GLYMA_18G005800 – Bifunctional inhibitor/plant lipid transfer protein/seed storage helical domain-containing protein, Glycine max

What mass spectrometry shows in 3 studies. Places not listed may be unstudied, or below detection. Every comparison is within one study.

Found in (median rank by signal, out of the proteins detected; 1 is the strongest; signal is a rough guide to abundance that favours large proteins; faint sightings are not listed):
- leaf — rank 2000 of 4500 (2 studies, 760 to 3300)
- alternative protein food — rank 2800 of 4300 (1 study)

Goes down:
- low phosphate vs high phosphate — first trifoliate leaves of soybean (Williams 82) seedlings grown hydroponically — quantified only in High phosphate (n=3)